== Homo sapiens Glutathione reductase, mitochondrial (GSR) (entries 1 to 240 of 1201) ==

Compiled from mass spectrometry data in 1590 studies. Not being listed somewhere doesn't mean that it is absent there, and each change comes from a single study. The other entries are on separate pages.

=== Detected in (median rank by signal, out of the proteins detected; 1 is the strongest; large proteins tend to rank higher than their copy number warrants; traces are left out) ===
* prostate tumor orthograft (Homo sapiens with Mus musculus) [rank 43 of 3000 (1 study)]
* umbilical cord blood [rank 49 of 2200 (1 study)]
* HCCLM3 cells [rank 100 of 5800 (1 study)]
* adipose tissue mast cells [rank 80 of 3000 (1 study)]
* skin mast cells [rank 86 of 2900 (1 study)]
* NUGC cells [rank 78 of 2200 (1 study)]
* OV81.2 cells [rank 150 of 7200 (1 study)]
* dermal interstitial fluid [rank 64 of 1300 (1 study)]
* LS180 cells [rank 210 of 11000 (1 study)]
* IGROV1 cells [rank 140 of 5200 (1 study)]
* A549-ACE2 cells (Homo sapiens with Severe acute respiratory syndrome-related coronavirus) [rank 160 of 5700 (1 study)]
* nasal epithelium ALI culture (Homo sapiens with Severe acute respiratory syndrome coronavirus 2) [rank 140 of 4300 (1 study)]
* nasal epithelium ALI culture [rank 140 of 4300 (1 study)]
* UMRC-2 cells [rank 110 of 2400 (1 study)]
* Caki-2 cells [rank 110 of 2100 (2 studies, 100 to 120)]
* K029A cells [rank 210 of 6600 (1 study)]
* skin-derived mast cells [rank 180 of 4100 (1 study)]
* SNU-475 cells [rank 90 of 1000 (1 study)]
* H1944 cells [rank 150 of 2700 (1 study)]
* microglia [rank 240 of 7200 (1 study)]
* NUGC-4 cells [rank 140 of 2300 (1 study)]
* mature monocyte-derived dendritic cells (Homo sapiens with human herpesvirus 1) [rank 180 of 3800 (1 study)]
* tear fluid [rank 140 of 2100 (8 studies, middle half 100 to 170)]
* ocular surface [rank 120 of 1600 (1 study)]
* LNCaP cells [rank 220 of 5000 (8 studies, middle half 180 to 290)]
* germinal vesicle oocytes [rank 240 of 6000 (1 study)]
* patient-derived tumoroids [rank 260 of 6600 (1 study)]
* 22Rv1 cells [rank 230 of 5100 (9 studies, middle half 180 to 690)]
* memory T cells [rank 240 of 5500 (1 study)]
* A-498 cells [rank 240 of 5300 (2 studies, 140 to 330)]
* JHOC-5 cells [rank 270 of 6900 (2 studies, 120 to 420)]
* MNT-1 cells [rank 250 of 5800 (2 studies, 170 to 330)]
* 2-cell embryo [rank 260 of 6100 (1 study)]
* A549 cells (Homo sapiens with Influenza B virus) [rank 240 of 5300 (1 study)]
* monocyte-derived mature dendritic cells [rank 220 of 3900 (1 study)]
* A549 cells (Homo sapiens with Influenza A virus) [rank 300 of 7100 (4 studies, 240 to 400)]
* A549 cells (Homo sapiens with Severe acute respiratory syndrome coronavirus 2) [rank 230 of 4100 (4 studies, 200 to 380)]
* HepAD38 cells [rank 240 of 4400 (1 study)]
* monocyte-derived mature dendritic cells (Homo sapiens with Human alphaherpesvirus 1) [rank 230 of 3900 (1 study)]
* A549 cells (Homo sapiens with Simian adenovirus Y25 with Severe acute respiratory syndrome coronavirus 2) [rank 300 of 6400 (1 study)]
* chronic lymphocytic leukemia cells [rank 230 of 3800 (3 studies, 83 to 430)]
* mature monocyte-derived dendritic cells [rank 240 of 3800 (1 study)]
* A549 cells [rank 300 of 6200 (33 studies, middle half 200 to 360)]
* iPSC-derived macrophages [rank 260 of 4500 (4 studies, 140 to 980)]
* prostate cancer cells [rank 340 of 7100 (3 studies, 320 to 1000)]
* pancreatic neuroendocrine neoplasm [rank 340 of 7000 (1 study)]
* iPSC-derived microglia [rank 280 of 4800 (4 studies, 200 to 640)]
* A549-ACE2 cells (Homo sapiens with Severe acute respiratory syndrome coronavirus 2) [rank 310 of 5700 (3 studies, 160 to 530)]
* naive B cells [rank 240 of 3300 (2 studies, 220 to 250)]
* AsPC-1 cells [rank 260 of 4000 (3 studies, 220 to 460)]
* mature monocyte-derived dendritic cells (Homo sapiens with human herpesvirus 2) [rank 260 of 3800 (1 study)]
* A549-hACE2 cells (Homo sapiens with Severe acute respiratory syndrome coronavirus 2) [rank 340 of 6700 (1 study)]
* A549-hACE2 cells [rank 340 of 6700 (1 study)]
* CD8+ T cell clones [rank 230 of 2800 (1 study)]
* NCI-H2030 cells [rank 320 of 5600 (2 studies, 300 to 340)]
* induced hepatocytes [rank 330 of 5900 (1 study)]
* blood neutrophils [rank 250 of 3500 (10 studies, middle half 220 to 360)]
* CD4+CCR6+ T cells [rank 310 of 5000 (1 study)]
* choroid plexus organoids [rank 350 of 6300 (1 study)]
* A549 cells (Homo sapiens with Human adenovirus C serotype 5) [rank 330 of 5600 (1 study)]
* neutrophils [rank 250 of 3100 (4 studies, 150 to 380)]
* naive T cells [rank 330 of 5400 (1 study)]
* WM239A cells [rank 380 of 7200 (1 study)]
* SKOV3-IP1 cells [rank 360 of 6300 (1 study)]
* sputum [rank 180 of 1600 (2 studies, 150 to 210)]
* iPSC-derived myoblasts [rank 350 of 5700 (1 study)]
* Calu-3 cells (Homo sapiens with Severe acute respiratory syndrome coronavirus 2) [rank 400 of 7400 (4 studies, 180 to 620)]
* monocyte-derived mature dendritic cells (Homo sapiens with Human alphaherpesvirus 2) [rank 290 of 3900 (1 study)]
* kidney tubules [rank 330 of 5000 (1 study)]
* ovarian carcinoma [rank 310 of 4400 (1 study)]
* pericytes [rank 380 of 6500 (1 study)]
* A549-ACE2 cells [rank 360 of 5700 (3 studies, 160 to 550)]
* thymus [rank 260 of 3100 (1 study)]
* LNCaP AI cells [rank 390 of 6700 (1 study)]
* HPAF-II cells [rank 250 of 2700 (3 studies, 220 to 400)]
* HepaRG cells [rank 230 of 2200 (3 studies, 150 to 620)]
* tear fluid and conjunctival cells [rank 160 of 1100 (1 study)]
* lens [rank 150 of 880 (2 studies, 110 to 180)]
* LS1034 cells [rank 440 of 7900 (1 study)]
* RS4;11 cells [rank 380 of 5800 (1 study)]
* tumor [rank 390 of 6200 (1 study)]
* nasal secretions [rank 190 of 1400 (1 study)]
* skull bone marrow [rank 330 of 4300 (1 study)]
* A2780 cells [rank 390 of 6100 (4 studies, 380 to 740)]
* OE19 cells [rank 290 of 3200 (1 study)]
* stem cell-derived cardiomyocyte aggregates [rank 320 of 4000 (1 study)]
* Calu-3 cells [rank 450 of 7400 (2 studies, 190 to 700)]
* pancreatic β-like cell spheroids [rank 250 of 2400 (1 study)]
* urothelial tumor cells [rank 320 of 3700 (1 study)]
* thrombus [rank 220 of 1800 (2 studies, 160 to 280)]
* KM12SM cells [rank 430 of 6700 (1 study)]
* CD3+ T cells [rank 290 of 3100 (1 study)]
* H441 cells [rank 460 of 7600 (3 studies, 390 to 1300)]
* PL-21 cells [rank 400 of 5700 (1 study)]
* VL-17A cells [rank 420 of 6100 (1 study)]
* urothelial tumoroids [rank 330 of 3800 (1 study)]
* CD8+ T cells [rank 260 of 2400 (4 studies, 240 to 350)]
* colon mucosa [rank 330 of 3700 (4 studies, 210 to 450)]
* ALL-SIL cells [rank 310 of 3300 (1 study)]
* uterine fluid [rank 270 of 2400 (1 study)]
* jejunal enterocytes [rank 430 of 6200 (1 study)]
* spleen [rank 310 of 3200 (1 study)]
* enteroids [rank 440 of 6300 (1 study)]
* lymph node perfusate [rank 210 of 1500 (1 study)]
* HEK293 Flp-In cells [rank 510 of 8400 (1 study)]
* H4 cells [rank 400 of 5100 (1 study)]
* peripheral blood mononuclear cells [rank 430 of 5900 (5 studies, 170 to 450)]
* regulatory T cells [rank 310 of 3100 (1 study)]
* intestinal epithelial cell monolayers [rank 420 of 5500 (1 study)]
* pancreatic islets [rank 390 of 4700 (3 studies, 290 to 500)]
* dentate gyrus [rank 400 of 4900 (1 study)]
* B cells [rank 300 of 2900 (3 studies, 280 to 740)]
* retinal pigment epithelium [rank 480 of 7100 (1 study)]
* synovial membrane [rank 480 of 7000 (1 study)]
* SCaBER cells [rank 420 of 5400 (1 study)]
* DU145 cells [rank 460 of 6200 (2 studies, 150 to 770)]
* granulosa cells [rank 370 of 4000 (4 studies, 320 to 710)]
* circulating osteoprogenitor cells [rank 320 of 2900 (1 study)]
* LOUCY cells [rank 360 of 3600 (1 study)]
* Huh1 cells [rank 460 of 5900 (2 studies, 340 to 570)]
* liver metastasis [rank 500 of 7000 (1 study)]
* HCT116 cells [rank 440 of 5300 (33 studies, middle half 350 to 520)]
* GSC456 glioblastoma stem cells [rank 510 of 7000 (1 study)]
* U1 cells (Homo sapiens with Human immunodeficiency virus 1) [rank 490 of 6400 (1 study)]
* OCI cells [rank 330 of 2900 (1 study)]
* urinary bladder [rank 340 of 3100 (2 studies, 180 to 500)]
* RD cells [rank 540 of 7700 (2 studies, 470 to 610)]
* conventional CD4+ T cells [rank 340 of 3000 (1 study)]
* HepG2 cells [rank 480 of 6000 (20 studies, middle half 340 to 650)]
* platelets [rank 350 of 3100 (7 studies, 230 to 510)]
* CaOV3 cells [rank 440 of 5000 (1 study)]
* MD55A3 cells [rank 550 of 7700 (1 study)]
* Huh7 cells [rank 520 of 7000 (12 studies, middle half 320 to 690)]
* Jurkat cells [rank 470 of 5600 (19 studies, middle half 400 to 760)]
* A673 cells [rank 490 of 5900 (2 studies, 420 to 560)]
* prostate [rank 320 of 2500 (3 studies, 250 to 350)]
* SW48 cells [rank 370 of 3400 (1 study)]
* 3D bone model [rank 370 of 3300 (1 study)]
* bronchoalveolar lavage fluid [rank 280 of 1900 (4 studies, 190 to 360)]
* endometrial organoids [rank 210 of 1100 (1 study)]
* QBI-293 cells [rank 540 of 7000 (1 study)]
* lymph node [rank 290 of 2000 (1 study)]
* ileum [rank 390 of 3500 (1 study)]
* peripheral blood leukemia cells [rank 490 of 5600 (3 studies, 490 to 700)]
* SNU-C5 cells (Homo sapiens with Escherichia coli) [rank 630 of 9100 (1 study)]
* pericytes (Homo sapiens with Human immunodeficiency virus 1 with Severe acute respiratory syndrome coronavirus 2) [rank 530 of 6500 (1 study)]
* 1321N1 cells [rank 690 of 11000 (1 study)]
* red blood cells [rank 150 of 490 (7 studies, 87 to 260)]
* Hs 766T cells [rank 330 of 2400 (2 studies, 320 to 340)]
* SK-N-BE(2) cells [rank 540 of 6600 (2 studies, 470 to 620)]
* H460 cells [rank 460 of 4800 (2 studies, 420 to 500)]
* pericytes (Homo sapiens with Severe acute respiratory syndrome coronavirus 2) [rank 540 of 6500 (1 study)]
* glioma stem cells [rank 560 of 7000 (3 studies, 470 to 850)]
* occipital artery [rank 440 of 4200 (1 study)]
* MO3.13 cells [rank 290 of 1800 (4 studies, 120 to 1400)]
* HD-MB03 cells [rank 450 of 4300 (2 studies, 340 to 550)]
* Flp-In 293 cells [rank 600 of 7700 (1 study)]
* HEK293T cells (Homo sapiens with Severe acute respiratory syndrome coronavirus 2) [rank 500 of 5200 (1 study)]
* internal thoracic artery endothelial cells [rank 380 of 3000 (1 study)]
* low-grade serous ovarian carcinoma cell lines [rank 510 of 5500 (1 study)]
* pelvis [rank 510 of 5400 (1 study)]
* kidney tubulointerstitium [rank 570 of 6800 (1 study)]
* WM-266-4 cells [rank 340 of 2500 (1 study)]
* pelvis bone marrow [rank 520 of 5500 (1 study)]
* lung adenocarcinoma [rank 490 of 4800 (2 studies, 250 to 720)]
* gastric tumor tissue immune cells [rank 280 of 1600 (1 study)]
* gingival crevicular fluid [rank 210 of 880 (1 study)]
* C3A cells [rank 410 of 3400 (1 study)]
* AML blasts [rank 530 of 5800 (2 studies, 450 to 620)]
* colorectal adenoma [rank 510 of 5200 (2 studies, 420 to 600)]
* macrophages [rank 420 of 3600 (2 studies, 180 to 670)]
* 92-1 cells [rank 380 of 2900 (1 study)]
* iPSC-derived retinal pigment epithelium [rank 610 of 7600 (1 study)]
* MEL202 R625G-DEG cells [rank 630 of 7900 (1 study)]
* lung tumor [rank 490 of 4700 (5 studies, 340 to 690)]
* MOLT-16 cells [rank 410 of 3400 (1 study)]
* UPMD2 cells [rank 400 of 3200 (1 study)]
* upper respiratory tract swabs (Homo sapiens with Severe acute respiratory syndrome coronavirus 2) [rank 250 of 1200 (1 study)]
* kidney [rank 390 of 3000 (9 studies, middle half 250 to 430)]
* SET-2 cells [rank 560 of 5900 (1 study)]
* SNU-C5 cells [rank 640 of 8000 (1 study)]
* oocytes [rank 320 of 1900 (1 study)]
* reticulocytes [rank 250 of 1200 (1 study)]
* OPM-2 cells [rank 660 of 8100 (1 study)]
* Huh7 cells (Homo sapiens with SARS coronavirus) [rank 580 of 6500 (1 study)]
* KM12C cells [rank 600 of 6800 (1 study)]
* Mono-Mac-6 cells [rank 570 of 6000 (1 study)]
* maternal-fetal contact region [rank 260 of 1200 (1 study)]
* blastocyst [rank 560 of 5800 (1 study)]
* KURAMOCHI cells [rank 520 of 5100 (1 study)]
* cervical squamous cell carcinoma cells [rank 580 of 6300 (1 study)]
* monocyte-derived macrophages [rank 430 of 3400 (11 studies, middle half 220 to 560)]
* brainstem [rank 470 of 4000 (1 study)]
* imBMEP-A cells [rank 440 of 3500 (1 study)]
* Hep3B2.1-7 cells [rank 610 of 6600 (1 study)]
* olfactory mucosa [rank 440 of 3300 (1 study)]
* pancreatic tumor epithelium [rank 430 of 3200 (1 study)]
* Huh7 cells (Homo sapiens with MERS coronavirus) [rank 630 of 6900 (1 study)]
* soleus muscle [rank 520 of 4700 (2 studies)]
* renal proximal tubular epithelial cells (Homo sapiens with BK polyomavirus) [rank 660 of 7500 (1 study)]
* differentiated neurons [rank 430 of 3200 (1 study)]
* gastric tumor tissue [rank 300 of 1500 (1 study)]
* prostate cancer organoids [rank 650 of 7100 (1 study)]
* MEG-01 cells [rank 660 of 7300 (2 studies, 510 to 800)]
* KM12L4a cells [rank 580 of 5600 (1 study)]
* air-liquid interface bronchial epithelial cultures (Homo sapiens with Rhinovirus C) [rank 340 of 1900 (1 study)]
* ovarian clear cell carcinoma cells [rank 600 of 6100 (1 study)]
* pancreatic cancer cell lines [rank 460 of 3500 (1 study)]
* pancreatic cancer cells [rank 610 of 6300 (3 studies, 340 to 640)]
* fibroblasts (Homo sapiens with human cytomegalovirus) [rank 630 of 6600 (1 study)]
* pancreatic tumor [rank 560 of 5100 (4 studies, 320 to 740)]
* right atrium [rank 560 of 5200 (2 studies, 520 to 610)]
* OV231 cells [rank 660 of 7200 (1 study)]
* jejunal mucosa [rank 630 of 6400 (1 study)]
* Ewing sarcoma xenograft tumors (Homo sapiens with Mus musculus) [rank 590 of 5600 (1 study)]
* gastric cancer cell lines [rank 680 of 7500 (1 study)]
* OCI-AML2 cells [rank 570 of 5200 (2 studies, 340 to 800)]
* intestinal organoid monolayers (Homo sapiens with microbial community) [rank 630 of 6300 (1 study)]
* K562 cells [rank 610 of 5900 (23 studies, middle half 420 to 760)]
* LS174T cells [rank 550 of 4700 (2 studies, 370 to 720)]
* HPB-ALL cells [rank 450 of 3200 (1 study)]
* colon organoids [rank 460 of 3300 (3 studies, 340 to 820)]
* rectal cancer [rank 500 of 4000 (1 study)]
* MM6 cells [rank 620 of 5900 (1 study)]
* renal proximal tubular epithelial cells [rank 700 of 7500 (1 study)]
* intrahepatic cholangiocarcinoma cell lines [rank 410 of 2700 (1 study)]
* cerebral thrombus [rank 180 of 530 (1 study)]
* T-REx-293 cells [rank 670 of 7100 (2 studies, 670 to 680)]
* hippocampal graft (Homo sapiens with Mus musculus) [rank 700 of 7600 (1 study)]
* low-density neutrophils [rank 460 of 3200 (1 study)]
* giant cell tumor of bone cells [rank 680 of 7000 (1 study)]
* ML-2 cells [rank 620 of 5800 (1 study)]
* OMM2.5 cells [rank 470 of 3400 (1 study)]
* MKN cells [rank 380 of 2200 (1 study)]
* COR-L24 cells [rank 750 of 8500 (1 study)]
* cytotrophoblast progenitor cells [rank 440 of 2900 (1 study)]
* medulloblastoma [rank 720 of 7700 (2 studies, 710 to 720)]
* monocyte-derived dendritic cells [rank 380 of 2100 (1 study)]
* medulloblastoma tumor [rank 740 of 8300 (1 study)]
* LM3 cells [rank 600 of 5300 (1 study)]